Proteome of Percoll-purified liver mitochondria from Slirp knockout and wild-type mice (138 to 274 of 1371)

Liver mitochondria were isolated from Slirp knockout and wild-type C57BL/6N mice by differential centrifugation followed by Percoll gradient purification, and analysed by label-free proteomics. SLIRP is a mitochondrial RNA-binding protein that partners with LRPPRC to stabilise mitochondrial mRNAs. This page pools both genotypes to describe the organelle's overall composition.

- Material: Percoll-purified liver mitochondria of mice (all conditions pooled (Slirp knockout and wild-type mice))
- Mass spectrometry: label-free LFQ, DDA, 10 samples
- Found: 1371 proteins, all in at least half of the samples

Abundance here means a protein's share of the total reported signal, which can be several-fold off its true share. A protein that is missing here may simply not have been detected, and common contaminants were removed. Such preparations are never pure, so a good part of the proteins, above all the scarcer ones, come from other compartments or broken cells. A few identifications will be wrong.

Kynurenine/alpha-aminoadipate aminotransferase, mitochondrial (Aadat): 0.14%, annotated in: mitochondrion; Isochorismatase domain-containing protein 2A (Isoc2a): 0.14%, annotated in: cytoplasm and nucleus; Methylcrotonoyl-CoA carboxylase subunit alpha, mitochondrial (Mccc1): 0.14%, annotated in: mitochondrion; Carboxylesterase 1F (Ces1f): 0.14%, annotated in: lipid droplet and cytoplasm; Peroxisomal acyl-coenzyme A oxidase 2 (Acox2): 0.14%, annotated in: peroxisome; von Willebrand factor A domain-containing protein 8 (Vwa8): 0.14%, annotated in: mitochondrion; Cytochrome P450 2F2 (Cyp2f2): 0.14%, annotated in: endoplasmic reticulum and microsome membrane; Cytochrome b-c1 complex subunit Rieske, mitochondrial (Uqcrfs1): 0.14%, annotated in: mitochondrion; Dihydrolipoyllysine-residue acetyltransferase component of pyruvate dehydrogenase complex, mitochondrial (Dlat): 0.14%, annotated in: mitochondrion; Heat shock protein 75 kDa, mitochondrial (Trap1): 0.13%, annotated in: mitochondrion; Peroxiredoxin-5, mitochondrial (Prdx5): 0.13%, annotated in: mitochondrion and cytoplasm; Cytochrome b-c1 complex subunit 7 (Uqcrb): 0.13%, annotated in: mitochondrion; Glutaminase liver isoform, mitochondrial (Gls2): 0.13%, annotated in: mitochondrion; Glycine N-acyltransferase-like protein (Gm4952): 0.13%, annotated in: mitochondrion; Mitochondrial amidoxime-reducing component 1 (Mtarc1): 0.13%, annotated in: mitochondrion and membrane; Glutathione peroxidase 1 (Gpx1): 0.13%, annotated in: cytoplasm and mitochondrion; Dolichyl-diphosphooligosaccharide--protein glycosyltransferase subunit 1 (Rpn1): 0.13%, annotated in: endoplasmic reticulum; Mitochondrial carrier homolog 2 (Mtch2): 0.13%, annotated in: mitochondrion; Mitochondrial ornithine transporter 1 (Slc25a15): 0.13%, annotated in: mitochondrion; Peroxisomal trans-2-enoyl-CoA reductase (Pecr): 0.12%, annotated in: peroxisome; Propionyl-CoA carboxylase beta chain, mitochondrial (Pccb): 0.12%, annotated in: mitochondrion; Peroxisomal sarcosine oxidase (Pipox): 0.12%, annotated in: peroxisome; Methylcrotonoyl-CoA carboxylase beta chain, mitochondrial (Mccc2): 0.12%, annotated in: mitochondrion; Aldehyde dehydrogenase family 3 member A2 (Aldh3a2): 0.12%, annotated in: membrane and microsome membrane; Ribosome-binding protein 1 (Rrbp1): 0.12%, annotated in: endoplasmic reticulum; UDP-glucuronosyltransferase (Ugt1a6b): 0.12%; Acyl-CoA dehydrogenase family member 11 (Acad11): 0.12%, annotated in: peroxisome and mitochondrion; Alanine aminotransferase 2 (Gpt2): 0.12%; Carnitine O-palmitoyltransferase 1, liver isoform (Cpt1a): 0.11%, annotated in: mitochondrion; 2-amino-3-ketobutyrate coenzyme A ligase, mitochondrial (Gcat): 0.11%, annotated in: mitochondrion and nucleus.
Pyruvate dehydrogenase E1 component subunit alpha, somatic form, mitochondrial (Pdha1): 0.11%, annotated in: mitochondrion; Actin, cytoplasmic 1 (Actb): 0.11%, annotated in: cytoplasm and cytoskeleton; Glycine dehydrogenase (decarboxylating), mitochondrial (Gldc): 0.11%, annotated in: mitochondrion; 3-hydroxyisobutyryl-CoA hydrolase, mitochondrial (Hibch): 0.11%, annotated in: mitochondrion; Alanine--glyoxylate aminotransferase (Agxt): 0.11%, annotated in: peroxisome and mitochondrion; Acyl-coenzyme A synthetase ACSM5, mitochondrial (Acsm5): 0.11%, annotated in: mitochondrion; NADH dehydrogenase [ubiquinone] flavoprotein 1, mitochondrial (Ndufv1): 0.11%, annotated in: mitochondrion; Glycerol-3-phosphate dehydrogenase, mitochondrial (Gpd2): 0.11%, annotated in: mitochondrion; 4-hydroxy-2-oxoglutarate aldolase, mitochondrial (Hoga1): 0.11%, annotated in: mitochondrion; Enoyl-CoA delta isomerase 2 (Eci2): 0.11%, annotated in: mitochondrion and peroxisome; Mitochondrial proton/calcium exchanger protein (Letm1): 0.11%, annotated in: mitochondrion; 3-ketoacyl-CoA thiolase A, peroxisomal (Acaa1a): 0.11%, annotated in: peroxisome; Adenosine 5'-monophosphoramidase HINT2 (Hint2): 0.11%, annotated in: mitochondrion; Persulfide dioxygenase ETHE1, mitochondrial (Ethe1): 0.1%, annotated in: cytoplasm and nucleus; Cytochrome c oxidase subunit NDUFA4 (Ndufa4): 0.1%, annotated in: mitochondrion; Mitochondrial carnitine/acylcarnitine carrier protein (Slc25a20): 0.1%, annotated in: mitochondrion; NADH dehydrogenase [ubiquinone] iron-sulfur protein 2, mitochondrial (Ndufs2): 0.1%, annotated in: mitochondrion; Alpha-methylacyl-CoA racemase (Amacr): 0.1%, annotated in: peroxisome and mitochondrion; Flavin-containing monooxygenase 5 (Fmo5): 0.1%, annotated in: microsome membrane and endoplasmic reticulum; ATP synthase F(0) complex subunit g, mitochondrial (Atp5mg): 0.1%, annotated in: mitochondrion; Atypical kinase COQ8A, mitochondrial (Coq8a): 0.1%, annotated in: mitochondrion; Enoyl-CoA hydratase domain-containing protein 2, mitochondrial (Echdc2): 0.1%, annotated in: mitochondrion; ATP synthase F(0) complex subunit f, mitochondrial (Atp5mf): 0.1%, annotated in: mitochondrion; Dolichyl-diphosphooligosaccharide--protein glycosyltransferase subunit 2 (Rpn2): 0.099%, annotated in: endoplasmic reticulum; Microsomal triglyceride transfer protein large subunit (Mttp): 0.098%, annotated in: endoplasmic reticulum and Golgi; Leucine-rich PPR motif-containing protein, mitochondrial (Lrpprc): 0.096%, annotated in: mitochondrion and nucleus; Peroxisomal 2,4-dienoyl-CoA reductase [(3E)-enoyl-CoA-producing] (Decr2): 0.096%, annotated in: peroxisome; UDP-glucuronosyltransferase 1A1 (Ugt1a1): 0.096%, annotated in: endoplasmic reticulum; Albumin (Alb): 0.095%, annotated in: secreted; Cytochrome P450 2E1 (Cyp2e1): 0.095%, annotated in: endoplasmic reticulum and microsome membrane.
Cytochrome c oxidase subunit 6C (Cox6c): 0.091%, annotated in: mitochondrion; Dehydrogenase/reductase SDR family member 4 (Dhrs4): 0.091%, annotated in: peroxisome; Cytochrome b5 type B (Cyb5b): 0.09%, annotated in: mitochondrion; 2-oxoisovalerate dehydrogenase subunit alpha, mitochondrial (Bckdha): 0.089%, annotated in: mitochondrion; Arylacetamide deacetylase (Aadac): 0.087%, annotated in: endoplasmic reticulum and microsome membrane; Pyrethroid hydrolase Ces2a (Ces2a): 0.086%, annotated in: microsome; Non-selective voltage-gated ion channel VDAC2 (Vdac2): 0.085%, annotated in: mitochondrion and membrane; ATP synthase F(1) complex subunit delta, mitochondrial (Atp5f1d): 0.085%, annotated in: mitochondrion; Succinate-semialdehyde dehydrogenase, mitochondrial (Aldh5a1): 0.083%, annotated in: mitochondrion; Sideroflexin-1 (Sfxn1): 0.083%, annotated in: mitochondrion; CDGSH iron-sulfur domain-containing protein 1 (Cisd1): 0.083%, annotated in: mitochondrion; Epoxide hydrolase 1 (Ephx1): 0.082%, annotated in: microsome membrane and endoplasmic reticulum; Mitochondrial dicarboxylate carrier (Slc25a10): 0.082%, annotated in: mitochondrion; Peroxisomal membrane protein 2 (Pxmp2): 0.082%, annotated in: peroxisome; 4-trimethylaminobutyraldehyde dehydrogenase (Aldh9a1): 0.081%, annotated in: cytoplasm and cytosol; NAD kinase 2, mitochondrial (Nadk2): 0.08%, annotated in: mitochondrion; Acyl-CoA-binding domain-containing protein 5 (Acbd5): 0.08%; NADH dehydrogenase [ubiquinone] 1 alpha subcomplex subunit 9, mitochondrial (Ndufa9): 0.08%, annotated in: mitochondrion; Phytanoyl-CoA dioxygenase, peroxisomal (Phyh): 0.079%, annotated in: peroxisome; Sulfide:quinone oxidoreductase, mitochondrial (Sqor): 0.079%, annotated in: mitochondrion; Delta(3,5)-Delta(2,4)-dienoyl-CoA isomerase, mitochondrial (Ech1): 0.077%, annotated in: mitochondrion and peroxisome; Short/branched chain specific acyl-CoA dehydrogenase, mitochondrial (Acadsb): 0.076%, annotated in: mitochondrion; Cytochrome c oxidase subunit 7A2, mitochondrial (Cox7a2): 0.076%, annotated in: mitochondrion; 3-mercaptopyruvate sulfurtransferase (Mpst): 0.076%, annotated in: cytoplasm and mitochondrion; Adrenodoxin, mitochondrial (Fdx1): 0.075%, annotated in: mitochondrion; Complement component 1 Q subcomponent-binding protein, mitochondrial (C1qbp): 0.074%, annotated in: mitochondrion and nucleus; Cytochrome P450 3A11 (Cyp3a11): 0.074%, annotated in: endoplasmic reticulum and microsome membrane; Membrane-associated progesterone receptor component 1 (Pgrmc1): 0.074%, annotated in: microsome membrane and endoplasmic reticulum; Oxygen-dependent coproporphyrinogen-III oxidase, mitochondrial (Cpox): 0.073%, annotated in: mitochondrion; Long-chain fatty acid transport protein 2 (Slc27a2): 0.071%, annotated in: endoplasmic reticulum and peroxisome.
Cytosol aminopeptidase (Lap3): 0.071%, annotated in: cytoplasm; Protein disulfide-isomerase A4 (Pdia4): 0.07%, annotated in: endoplasmic reticulum and melanosome; ATP synthase F(0) complex subunit e, mitochondrial (Atp5me): 0.069%, annotated in: mitochondrion; Isocitrate dehydrogenase [NAD] subunit alpha, mitochondrial (Idh3a): 0.069%, annotated in: mitochondrion; ATPase family AAA domain-containing protein 3A (Atad3a): 0.069%, annotated in: mitochondrion; NADH dehydrogenase [ubiquinone] iron-sulfur protein 3, mitochondrial (Ndufs3): 0.068%, annotated in: mitochondrion; UDP-glucuronosyltransferase (Ugt2b34): 0.068%; Cytochrome P450 2C29 (Cyp2c29): 0.067%, annotated in: endoplasmic reticulum and microsome membrane; Tricarboxylate transport protein, mitochondrial (Slc25a1): 0.067%, annotated in: mitochondrion; L-gulonolactone oxidase (Gulo): 0.067%, annotated in: microsome membrane and endoplasmic reticulum; Cytochrome c oxidase subunit 5B, mitochondrial (Cox5b): 0.067%, annotated in: mitochondrion; 2-Hydroxyacid oxidase 1 (Hao1): 0.067%, annotated in: peroxisome; Cytochrome P450 2D10 (Cyp2d10): 0.066%, annotated in: endoplasmic reticulum and microsome membrane; Peptidyl-prolyl cis-trans isomerase B (Ppib): 0.065%, annotated in: endoplasmic reticulum and melanosome; Cytochrome b-c1 complex subunit 8 (Uqcrq): 0.064%, annotated in: mitochondrion; Isobutyryl-CoA dehydrogenase, mitochondrial (Acad8): 0.063%, annotated in: mitochondrion; Serotransferrin (Tf): 0.063%, annotated in: secreted; Cytochrome P450 2C50 (Cyp2c50): 0.063%, annotated in: endoplasmic reticulum and microsome membrane; Cytochrome c oxidase subunit 6A1, mitochondrial (Cox6a1): 0.063%, annotated in: mitochondrion; Non-selective voltage-gated ion channel VDAC3 (Vdac3): 0.062%, annotated in: mitochondrion and membrane; Ferrochelatase, mitochondrial (Fech): 0.061%, annotated in: mitochondrion; Enoyl-CoA hydratase domain-containing protein 3, mitochondrial (Echdc3): 0.061%, annotated in: mitochondrion; Hydroxyacid-oxoacid transhydrogenase, mitochondrial (Adhfe1): 0.061%, annotated in: mitochondrion; Hydroxysteroid dehydrogenase-like protein 2 (Hsdl2): 0.06%, annotated in: peroxisome and mitochondrion; Mitochondrial import inner membrane translocase subunit Tim13 (Timm13): 0.06%, annotated in: mitochondrion; 2-oxoisovalerate dehydrogenase subunit beta, mitochondrial (Bckdhb): 0.059%, annotated in: mitochondrion; Retinol dehydrogenase 7 (Rdh7): 0.059%, annotated in: microsome and endoplasmic reticulum; Cytochrome P450 2A12 (Cyp2a12): 0.059%, annotated in: endoplasmic reticulum and microsome membrane; Inorganic pyrophosphatase 2, mitochondrial (Ppa2): 0.059%, annotated in: mitochondrion; NADH dehydrogenase [ubiquinone] 1 alpha subcomplex subunit 8 (Ndufa8): 0.058%, annotated in: mitochondrion.
Mitochondrial glutamate carrier 1 (Slc25a22): 0.057%, annotated in: mitochondrion; NADH dehydrogenase [ubiquinone] 1 alpha subcomplex subunit 10, mitochondrial (Ndufa10): 0.056%, annotated in: mitochondrion; Protein disulfide-isomerase A6 (Pdia6): 0.056%, annotated in: endoplasmic reticulum and cell membrane; Cytochrome b-c1 complex subunit 6, mitochondrial (Uqcrh): 0.056%, annotated in: mitochondrion; NADH dehydrogenase [ubiquinone] flavoprotein 2, mitochondrial (Ndufv2): 0.056%, annotated in: mitochondrion; 2-oxoadipate dehydrogenase complex component E1 (Dhtkd1): 0.056%, annotated in: mitochondrion; UDP-glucuronosyltransferase (Ugt2b36): 0.055%; ATP synthase F(0) complex subunit 8 (Mtatp8): 0.054%, annotated in: mitochondrion; Vesicle-associated membrane protein-associated protein B (Vapb): 0.053%, annotated in: endoplasmic reticulum; Fatty acid-binding protein, liver (Fabp1): 0.052%, annotated in: cytoplasm; Catechol O-methyltransferase (Comt): 0.052%, annotated in: cytoplasm and cell membrane; Long-chain-fatty-acid--CoA ligase 5 (Acsl5): 0.052%, annotated in: mitochondrion and endoplasmic reticulum; NADH dehydrogenase [ubiquinone] 1 alpha subcomplex subunit 13 (Ndufa13): 0.052%, annotated in: mitochondrion and nucleus; 11-beta-hydroxysteroid dehydrogenase 1 (Hsd11b1): 0.052%, annotated in: endoplasmic reticulum; Leucine-rich repeat-containing protein 59 (Lrrc59): 0.051%, annotated in: microsome membrane and endoplasmic reticulum; NADH dehydrogenase [ubiquinone] 1 beta subcomplex subunit 10 (Ndufb10): 0.051%, annotated in: mitochondrion; Cytochrome P450 1A2 (Cyp1a2): 0.051%, annotated in: endoplasmic reticulum and microsome membrane.